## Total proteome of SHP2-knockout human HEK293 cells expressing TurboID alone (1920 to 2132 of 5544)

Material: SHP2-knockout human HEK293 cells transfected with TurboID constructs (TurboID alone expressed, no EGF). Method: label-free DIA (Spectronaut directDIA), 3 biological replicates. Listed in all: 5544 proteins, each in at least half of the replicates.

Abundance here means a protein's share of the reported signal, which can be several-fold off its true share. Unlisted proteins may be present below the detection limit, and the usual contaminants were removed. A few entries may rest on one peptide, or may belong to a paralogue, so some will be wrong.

1920. BCCIP [Q9P287]	100 ppm
1921. PITHD1 [Q9GZP4]	100 ppm
1922. GALM [Q96C23]	100 ppm
1923. SNRPD1 [P62314]	100 ppm
1924. UBA3 [Q8TBC4]	100 ppm
1925. NDUFV1 [P49821]	100 ppm
1926. SAMM50 [Q9Y512]	100 ppm
1927. ATP1B1 [P05026]	100 ppm
1928. DDX52 [Q9Y2R4]	100 ppm
1929. CNOT9 [Q92600]	100 ppm
1930. NDUFAF4 [Q9P032]	100 ppm
1931. HMOX2 [P30519]	100 ppm
1932. IK [Q13123]	100 ppm
1933. GSR [P00390]	100 ppm
1934. ZC3HAV1 [Q7Z2W4]	100 ppm
1935. MRPL24 [Q96A35]	100 ppm
1936. TNPO3 [Q9Y5L0]	100 ppm
1937. RBM42 [Q9BTD8]	99 ppm
1938. LRRC40 [Q9H9A6]	99 ppm
1939. EXOC4 [Q96A65]	99 ppm
1940. XPOT [O43592]	99 ppm
1941. ANK2 [Q01484]	99 ppm
1942. KPNA1 [P52294]	99 ppm
1943. MRPL43 [Q8N983]	99 ppm
1944. TUBB4A [P04350]	99 ppm
1945. TMTC3 [Q6ZXV5]	99 ppm
1946. DCPS [Q96C86]	98 ppm
1947. PMM2 [O15305]	98 ppm
1948. RRAGC [Q9HB90]	98 ppm
1949. MEN1 [E7EN32]	98 ppm
1950. PREB [Q9HCU5]	98 ppm
1951. SOAT1 [P35610]	98 ppm
1952. EIF2AK2 [P19525]	97 ppm
1953. TERF2 [Q15554]	97 ppm
1954. TMEM97 [Q5BJF2]	97 ppm
1955. PAPSS1 [O43252]	97 ppm
1956. SLC39A7 [Q92504]	97 ppm
1957. PICALM [Q13492]	97 ppm
1958. NLE1 [Q9NVX2]	97 ppm
1959. UQCC1 [Q9NVA1]	97 ppm
1960. SNAP29 [O95721]	97 ppm
1961. LAMTOR1 [Q6IAA8]	97 ppm
1962. GTF3C3 [Q9Y5Q9]	96 ppm
1963. ALG5 [Q9Y673]	96 ppm
1964. POM121C [A8CG34]	96 ppm
1965. GLUL [P15104]	96 ppm
1966. SPR [P35270]	96 ppm
1967. HBS1L [Q9Y450]	96 ppm
1968. PTCD3 [Q96EY7]	96 ppm
1969. LRBA [P50851]	96 ppm
1970. SMPD4 [Q9NXE4]	96 ppm
1971. SEC23B [Q15437]	95 ppm
1972. LARS2 [Q15031]	95 ppm
1973. CAVIN1 [Q6NZI2]	95 ppm
1974. ACO1 [P21399]	95 ppm
1975. DIAPH1 [O60610]	95 ppm
1976. RRP12 [Q5JTH9]	95 ppm
1977. ARIH1 [Q9Y4X5]	94 ppm
1978. UHRF1 [Q96T88]	94 ppm
1979. CYP51A1 [Q16850]	94 ppm
1980. LSM14A [Q8ND56]	94 ppm
1981. GIGYF2 [Q6Y7W6]	94 ppm
1982. PIGK [Q92643]	94 ppm
1983. FMR1 [G3V0J0]	94 ppm
1984. FSD1 [Q9BTV5]	94 ppm
1985. SF3B6 [Q9Y3B4]	93 ppm
1986. PAFAH1B2 [P68402]	93 ppm
1987. IDE [P14735]	93 ppm
1988. PLAA [Q9Y263]	93 ppm
1989. CAMK1 [Q14012]	93 ppm
1990. HEXIM1 [O94992]	93 ppm
1991. AKAP8 [O43823]	93 ppm
1992. POLA1 [P09884]	93 ppm
1993. ATP5MF [P56134]	93 ppm
1994. M6PR [P20645]	93 ppm
1995. PTK7 [Q13308]	93 ppm
1996. RNF20 [Q5VTR2]	93 ppm
1997. SLC29A1 [Q99808]	92 ppm
1998. CERS2 [Q96G23]	92 ppm
1999. THEM6 [Q8WUY1]	92 ppm
2000. RECQL5 [O94762]	92 ppm
2001. TMED1 [Q13445]	92 ppm
2002. CA2 [P00918]	92 ppm
2003. FUCA2 [Q9BTY2]	92 ppm
2004. RBM17 [Q96I25]	92 ppm
2005. SIGMAR1 [Q99720]	92 ppm
2006. GTPBP4 [Q9BZE4]	92 ppm
2007. SPTBN2 [O15020]	92 ppm
2008. TMT1A [Q9H8H3]	92 ppm
2009. GFM1 [Q96RP9]	92 ppm
2010. DNAJC19 [Q96DA6]	92 ppm
2011. SLC7A5 [Q01650]	91 ppm
2012. TIAL1 [Q01085]	91 ppm
2013. MAP1S [Q66K74]	91 ppm
2014. PRPF3 [O43395]	91 ppm
2015. ILVBL [A1L0T0]	91 ppm
2016. RNASEH2A [O75792]	91 ppm
2017. RBM28 [Q9NW13]	91 ppm
2018. CAT [P04040]	91 ppm
2019. STX4 [Q12846]	91 ppm
2020. EIF2B4 [Q9UI10]	90 ppm
2021. LIN7C [Q9NUP9]	90 ppm
2022. GOSR1 [B4DQA8]	90 ppm
2023. CNN3 [Q15417]	90 ppm
2024. NCAPD3 [P42695]	90 ppm
2025. SEPTIN8 [Q92599]	90 ppm
2026. LSM6 [P62312]	90 ppm
2027. SYNGR2 [O43760]	90 ppm
2028. DLG1 [A0A0C4DFT3]	90 ppm
2029. CHMP5 [Q9NZZ3]	90 ppm
2030. STX5 [Q13190]	90 ppm
2031. SRPK2 [P78362]	90 ppm
2032. MMAB [Q96EY8]	89 ppm
2033. ARRB1 [P49407]	89 ppm
2034. SRSF9 [Q13242]	89 ppm
2035. ADPRS [Q9NX46]	89 ppm
2036. IPO8 [O15397]	89 ppm
2037. GPKOW [Q92917]	89 ppm
2038. NAGA [P17050]	89 ppm
2039. NPC1 [O15118]	89 ppm
2040. BAG6 [P46379]	89 ppm
2041. SCYL1 [Q96KG9]	89 ppm
2042. SWAP70 [Q9UH65]	89 ppm
2043. POLRMT [O00411]	89 ppm
2044. TRAM1 [Q15629]	88 ppm
2045. ABI1 [Q8IZP0]	88 ppm
2046. PC [P11498]	88 ppm
2047. HTATIP2 [Q9BUP3]	88 ppm
2048. MRPL13 [Q9BYD1]	88 ppm
2049. DCAF7 [P61962]	88 ppm
2050. DDX24 [Q9GZR7]	88 ppm
2051. RCN2 [Q14257]	88 ppm
2052. HSD17B8 [Q92506]	88 ppm
2053. ECPAS [Q5VYK3]	88 ppm
2054. ATP6V1E1 [P36543]	88 ppm
2055. TMED7 [Q9Y3B3]	88 ppm
2056. ROMO1 [P60602]	87 ppm
2057. POLD2 [P49005]	87 ppm
2058. PTDSS1 [P48651]	87 ppm
2059. CWC27 [Q6UX04]	87 ppm
2060. MRPL30 [Q8TCC3]	87 ppm
2061. PTPA [Q15257]	87 ppm
2062. POLR1E [Q9GZS1]	87 ppm
2063. CIAO1 [O76071]	87 ppm
2064. ACSL1 [P33121]	87 ppm
2065. TNKS1BP1 [Q9C0C2]	87 ppm
2066. SSR3 [Q9UNL2]	87 ppm
2067. TUBGCP2 [Q9BSJ2]	86 ppm
2068. NHLRC2 [Q8NBF2]	86 ppm
2069. ARFGAP1 [Q8N6T3]	86 ppm
2070. MYG1 [Q9HB07]	86 ppm
2071. TOX4 [O94842]	86 ppm
2072. TRIM33 [Q9UPN9]	86 ppm
2073. CBX8 [Q9HC52]	86 ppm
2074. PRXL2A [Q9BRX8]	86 ppm
2075. CD59 [P13987]	86 ppm
2076. ABHD11 [Q8NFV4]	86 ppm
2077. SHMT1 [P34896]	85 ppm
2078. PRPF38B [Q5VTL8]	85 ppm
2079. POLD1 [P28340]	85 ppm
2080. NXN [Q6DKJ4]	85 ppm
2081. RRP8 [O43159]	85 ppm
2082. DOCK7 [Q96N67]	85 ppm
2083. SVIL [O95425]	85 ppm
2084. SYPL1 [Q16563]	85 ppm
2085. MAPRE3 [Q9UPY8]	85 ppm
2086. SRI [P30626]	85 ppm
2087. SON [P18583]	85 ppm
2088. FAF1 [Q9UNN5]	85 ppm
2089. WDR5 [P61964]	84 ppm
2090. TNS3 [Q68CZ2]	84 ppm
2091. CHMP1A [Q9HD42]	84 ppm
2092. GTF3C1 [Q12789]	84 ppm
2093. NUP188 [Q5SRE5]	84 ppm
2094. CD63 [P08962]	84 ppm
2095. FKBP9 [O95302]	84 ppm
2096. GAPVD1 [Q14C86]	84 ppm
2097. COX6B1 [P14854]	84 ppm
2098. ARF6 [P62330]	84 ppm
2099. CDC42BPA [Q5VT25]	84 ppm
2100. MAP1B [P46821]	84 ppm
2101. NHP2 [Q9NX24]	83 ppm
2102. CCDC6 [Q16204]	83 ppm
2103. COQ6 [Q9Y2Z9]	83 ppm
2104. PCYT1A [P49585]	83 ppm
2105. VPS25 [Q9BRG1]	83 ppm
2106. RIF1 [Q5UIP0]	83 ppm
2107. SDF4 [Q9BRK5]	83 ppm
2108. CHID1 [Q9BWS9]	83 ppm
2109. CDC27 [P30260]	82 ppm
2110. CLYBL [Q8N0X4]	82 ppm
2111. PRIM2 [P49643]	82 ppm
2112. NCAPD2 [Q15021]	82 ppm
2113. MTA1 [Q13330]	82 ppm
2114. PM20D2 [Q8IYS1]	82 ppm
2115. NIF3L1 [Q9GZT8]	82 ppm
2116. PDP1 [Q9P0J1]	82 ppm
2117. L2HGDH [Q9H9P8]	82 ppm
2118. RELA [Q04206]	81 ppm
2119. PAF1 [Q8N7H5]	81 ppm
2120. PTPMT1 [Q8WUK0]	81 ppm
2121. EIF4G2 [P78344]	81 ppm
2122. PIP4P1 [Q86T03]	81 ppm
2123. AP2S1 [P53680]	81 ppm
2124. AAMDC [Q9H7C9]	81 ppm
2125. EIF2B5 [Q13144]	81 ppm
2126. VAMP8 [Q9BV40]	81 ppm
2127. PRP4K [Q13523]	81 ppm
2128. ASH2L [Q9UBL3]	81 ppm
2129. NOP53 [Q9NZM5]	81 ppm
2130. UTP20 [O75691]	80 ppm
2131. RAB34 [Q9BZG1]	80 ppm
2132. POLR1B [Q9H9Y6]	80 ppm